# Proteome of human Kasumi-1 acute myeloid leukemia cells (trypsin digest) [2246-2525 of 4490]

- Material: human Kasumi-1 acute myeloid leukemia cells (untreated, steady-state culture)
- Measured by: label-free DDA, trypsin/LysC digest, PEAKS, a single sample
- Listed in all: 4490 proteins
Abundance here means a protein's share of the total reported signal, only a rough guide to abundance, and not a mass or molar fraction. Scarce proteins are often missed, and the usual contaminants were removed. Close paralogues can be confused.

| symbol | accession | abundance (ppm) |
| --- | --- | --- |
| SNX27 | Q96L92 | 22 |
| SDF4 | Q9BRK5 | 22 |
| MPI | P34949 | 22 |
| EHMT2 | Q96KQ7 | 22 |
| HMGCL | P35914 | 22 |
| BPNT2 | Q9NX62 | 22 |
| PRKRA | O75569 | 22 |
| POLR1B | Q9H9Y6 | 22 |
| EPHB3 | P54753 | 22 |
| CDS2 | O95674 | 22 |
| NOL9 | Q5SY16 | 22 |
| POLR2C | P19387 | 22 |
| DCP1A | Q9NPI6 | 22 |
| VPS36 | Q86VN1 | 22 |
| RBM4 | Q9BWF3 | 22 |
| EXOC1 | Q9NV70 | 22 |
| DDX17 | Q92841 | 22 |
| KAT7 | O95251 | 22 |
| UBAP2L | Q14157 | 22 |
| S1PR4 | O95977 | 22 |
| CCDC137 | Q6PK04 | 22 |
| FAM171A1 | Q5VUB5 | 22 |
| MRPL24 | Q96A35 | 22 |
| CD46 | P15529 | 22 |
| VEZF1 | Q14119 | 22 |
| CDK4 | P11802 | 22 |
| TMED3 | Q9Y3Q3 | 22 |
| PPM1F | P49593 | 22 |
| CDC16 | Q13042 | 22 |
| SAMHD1 | Q9Y3Z3 | 22 |
| TUBA1C | Q9BQE3 | 22 |
| H1-0 | P07305 | 22 |
| ISCU | Q9H1K1 | 22 |
| USE1 | Q9NZ43 | 22 |
| NT5DC1 | Q5TFE4 | 22 |
| GTF3C4 | Q9UKN8 | 22 |
| PHF5A | Q7RTV0 | 22 |
| ADO | Q96SZ5 | 22 |
| ATAD2 | Q6PL18 | 22 |
| RARS2 | Q5T160 | 22 |
| ZFAND6 | Q6FIF0 | 22 |
| PSTPIP2 | Q9H939 | 22 |
| PHF23 | Q9BUL5 | 22 |
| ELP2 | Q6IA86 | 22 |
| NOP9 | Q86U38 | 22 |
| TOX4 | O94842 | 22 |
| POLB | P06746 | 22 |
| NPTN | Q9Y639 | 22 |
| NDUFB4 | O95168 | 21 |
| SIGLEC12 | Q96PQ1 | 21 |
| CDK5 | Q00535 | 21 |
| LTV1 | Q96GA3 | 21 |
| MRPL41 | Q8IXM3 | 21 |
| CHMP6 | Q96FZ7 | 21 |
| RPP25 | Q9BUL9 | 21 |
| MAX | P61244 | 21 |
| NUDCD2 | Q8WVJ2 | 21 |
| IPO11 | Q9UI26 | 21 |
| AP3M1 | Q9Y2T2 | 21 |
| IFI35 | P80217 | 21 |
| YRDC | Q86U90 | 21 |
| GSDMD | P57764 | 21 |
| GTF2A1 | P52655 | 21 |
| NOP53 | Q9NZM5 | 21 |
| LCP2 | Q13094 | 21 |
| POP7 | O75817 | 21 |
| PWP1 | Q13610 | 21 |
| REXO4 | Q9GZR2 | 21 |
| ALDH3A2 | P51648 | 21 |
| NUP85 | Q9BW27 | 21 |
| FAIM | Q9NVQ4 | 21 |
| RAB33A | Q14088 | 21 |
| CCZ1 | P86791 | 21 |
| FECH | P22830 | 21 |
| NCBP1 | Q09161 | 21 |
| NDUFB1 | O75438 | 21 |
| TAF6 | P49848 | 21 |
| SPTLC2 | O15270 | 21 |
| PREB | Q9HCU5 | 21 |
| MIDEAS | Q6PJG2 | 21 |
| GNPAT | O15228 | 21 |
| CBX2 | Q14781 | 21 |
| NUDT8 | Q8WV74 | 21 |
| DPF2 | Q92785 | 21 |
| KDM3B | Q7LBC6 | 21 |
| TP53I3 | Q53FA7 | 21 |
| SLC39A6 | Q13433 | 21 |
| MACROD1 | Q9BQ69 | 21 |
| UBE2S | Q16763 | 21 |
| MCU | Q8NE86 | 21 |
| FIBP | O43427 | 21 |
| ABCC4 | O15439 | 21 |
| TTC28 | Q96AY4 | 21 |
| OXA1L | Q15070 | 21 |
| YTHDF2 | Q9Y5A9 | 21 |
| HSDL2 | Q6YN16 | 21 |
| PCID2 | Q5JVF3 | 21 |
| BOLA2 | Q9H3K6 | 21 |
| LUC7L3 | O95232 | 21 |
| VCPIP1 | Q96JH7 | 20 |
| BRPF1 | P55201 | 20 |
| GPN1 | Q9HCN4 | 20 |
| SMIM24 | O75264 | 20 |
| UBA3 | Q8TBC4 | 20 |
| AP2S1 | P53680 | 20 |
| CHMP7 | Q8WUX9 | 20 |
| EHBP1L1 | Q8N3D4 | 20 |
| MINPP1 | Q9UNW1 | 20 |
| CHEK2 | O96017 | 20 |
| YBX3 | P16989 | 20 |
| SDF2L1 | Q9HCN8 | 20 |
| COX7C | P15954 | 20 |
| POP4 | O95707 | 20 |
| TNKS1BP1 | Q9C0C2 | 20 |
| SLC2A1 | P11166 | 20 |
| MSI2 | Q96DH6 | 20 |
| GTF2B | Q00403 | 20 |
| P3H1 | Q32P28 | 20 |
| RABGGTB | P53611 | 20 |
| SAP130 | Q9H0E3 | 20 |
| INTS4 | Q96HW7 | 20 |
| AGMAT | Q9BSE5 | 20 |
| NUP153 | P49790 | 20 |
| DIMT1 | Q9UNQ2 | 20 |
| HCCS | P53701 | 20 |
| PEX19 | P40855 | 20 |
| COG5 | Q9UP83 | 20 |
| BCKDHB | P21953 | 20 |
| USP24 | Q9UPU5 | 20 |
| ASMTL | O95671 | 20 |
| PRKAA1 | Q13131 | 20 |
| WRNIP1 | Q96S55 | 20 |
| RETREG3 | Q86VR2 | 20 |
| SLC25A10 | Q9UBX3 | 20 |
| EMG1 | Q92979 | 20 |
| ARMCX3 | Q9UH62 | 20 |
| ARHGEF7 | Q14155 | 20 |
| INTS5 | Q6P9B9 | 20 |
| PPIL4 | Q8WUA2 | 19 |
| TXNRD2 | Q9NNW7 | 19 |
| AURKB | Q96GD4 | 19 |
| CASP2 | P42575 | 19 |
| NECTIN2 | Q92692 | 19 |
| LAMTOR3 | Q9UHA4 | 19 |
| ROBO1 | Q9Y6N7 | 19 |
| ARL1 | P40616 | 19 |
| MRI1 | Q9BV20 | 19 |
| CHP1 | Q99653 | 19 |
| CMAS | Q8NFW8 | 19 |
| PML | P29590 | 19 |
| PRKAR1B | P31321 | 19 |
| TOR4A | Q9NXH8 | 19 |
| PLD1 | Q13393 | 19 |
| BOD1L1 | Q8NFC6 | 19 |
| RCC1L | Q96I51 | 19 |
| DAD1 | P61803 | 19 |
| NDUFB6 | O95139 | 19 |
| FAM107B | Q9H098 | 19 |
| DNAJC10 | Q8IXB1 | 19 |
| STAT3 | P40763 | 19 |
| GUK1 | Q16774 | 19 |
| THOC7 | Q6I9Y2 | 19 |
| UBE2V1 | Q13404 | 19 |
| EMC7 | Q9NPA0 | 19 |
| RDH11 | Q8TC12 | 19 |
| THUMPD3 | Q9BV44 | 19 |
| RCL1 | Q9Y2P8 | 19 |
| NGDN | Q8NEJ9 | 19 |
| MFSD10 | Q14728 | 19 |
| OCIAD2 | Q56VL3 | 19 |
| ARHGAP15 | Q53QZ3 | 19 |
| ATP6AP2 | O75787 | 19 |
| TRAPPC8 | Q9Y2L5 | 19 |
| ZBTB40 | Q9NUA8 | 19 |
| KDM3A | Q9Y4C1 | 19 |
| DOCK7 | Q96N67 | 19 |
| APOO | Q9BUR5 | 19 |
| GOLGA4 | Q13439 | 18 |
| RPL26L1 | Q9UNX3 | 18 |
| CCDC117 | Q8IWD4 | 18 |
| SYNGR2 | O43760 | 18 |
| DCTN3 | O75935 | 18 |
| PSMG2 | Q969U7 | 18 |
| PPP4R3A | Q6IN85 | 18 |
| EXOSC3 | Q9NQT5 | 18 |
| STAM | Q92783 | 18 |
| PODXL | O00592 | 18 |
| AGPAT3 | Q9NRZ7 | 18 |
| FXR1 | P51114 | 18 |
| TACC3 | Q9Y6A5 | 18 |
| CCM2 | Q9BSQ5 | 18 |
| NDUFS5 | O43920 | 18 |
| FCHSD2 | O94868 | 18 |
| BLM | P54132 | 18 |
| GSK3A | P49840 | 18 |
| WAC | Q9BTA9 | 18 |
| KPNA6 | O60684 | 18 |
| UBE2G1 | P62253 | 18 |
| WASF2 | Q9Y6W5 | 18 |
| PEA15 | Q15121 | 18 |
| BICD2 | Q8TD16 | 18 |
| STAT5B | P51692 | 18 |
| SQOR | Q9Y6N5 | 18 |
| SLC7A1 | P30825 | 18 |
| GNE | Q9Y223 | 18 |
| IL1RAP | Q9NPH3 | 18 |
| NSMCE3 | Q96MG7 | 18 |
| MRFAP1 | Q9Y605 | 18 |
| GMDS | O60547 | 18 |
| USP11 | P51784 | 18 |
| ANLN | Q9NQW6 | 18 |
| CUL4A | Q13619 | 18 |
| MTIF2 | P46199 | 18 |
| ARK2N | Q96B23 | 18 |
| NFYC | Q13952 | 18 |
| CTDSPL2 | Q05D32 | 18 |
| PAPOLA | P51003 | 18 |
| CD69 | Q07108 | 18 |
| CPSF4 | O95639 | 18 |
| HMGCLL1 | Q8TB92 | 18 |
| HAUS6 | Q7Z4H7 | 18 |
| MCRIP1 | C9JLW8 | 18 |
| MON2 | Q7Z3U7 | 18 |
| STAMBP | O95630 | 18 |
| SPINDOC | Q9BUA3 | 18 |
| WDFY4 | Q6ZS81 | 18 |
| ATP6V0A2 | Q9Y487 | 18 |
| STK38 | Q15208 | 18 |
| SAMD1 | Q6SPF0 | 18 |
| NFYA | P23511 | 18 |
| NCBP3 | Q53F19 | 18 |
| GIGYF2 | Q6Y7W6 | 18 |
| SLAIN2 | Q9P270 | 18 |
| DDX49 | Q9Y6V7 | 17 |
| PTGR2 | Q8N8N7 | 17 |
| MED15 | Q96RN5 | 17 |
| FAF2 | Q96CS3 | 17 |
| VAC14 | Q08AM6 | 17 |
| AFTPH | Q6ULP2 | 17 |
| TELO2 | Q9Y4R8 | 17 |
| UFM1 | P61960 | 17 |
| TUBGCP3 | Q96CW5 | 17 |
| PRPF38A | Q8NAV1 | 17 |
| CCDC91 | Q7Z6B0 | 17 |
| MRPS18A | Q9NVS2 | 17 |
| RAB5A | P20339 | 17 |
| GTF2E2 | P29084 | 17 |
| TTC4 | O95801 | 17 |
| OGA | O60502 | 17 |
| FCF1 | Q9Y324 | 17 |
| ISCA1 | Q9BUE6 | 17 |
| KDM4B | O94953 | 17 |
| UBFD1 | O14562 | 17 |
| ELANE | P08246 | 17 |
| POGZ | Q7Z3K3 | 17 |
| PSME3IP1 | Q9GZU8 | 17 |
| ENY2 | Q9NPA8 | 17 |
| FLI1 | Q01543 | 17 |
| CCDC88A | Q3V6T2 | 17 |
| SLC25A11 | Q02978 | 17 |
| K1H6_HUMAN | K1H6_HUMAN | 17 |
| NFYB | P25208 | 17 |
| BRK1 | Q8WUW1 | 17 |
| UAP1L1 | Q3KQV9 | 17 |
| PUM1 | Q14671 | 17 |
| DECR2 | Q9NUI1 | 17 |
| GOLIM4 | O00461 | 17 |
| NOA1 | Q8NC60 | 17 |
| MRPS18B | Q9Y676 | 17 |
| RELA | Q04206 | 17 |
| NFRKB | Q6P4R8 | 17 |
| CDC45 | O75419 | 17 |
| MED17 | Q9NVC6 | 17 |
| STK10 | O94804 | 17 |
| BPNT1 | O95861 | 17 |
| DNASE2 | O00115 | 17 |
| SMYD3 | Q9H7B4 | 16 |
| ARIH2 | O95376 | 16 |
| MRPL13 | Q9BYD1 | 16 |
| RILPL2 | Q969X0 | 16 |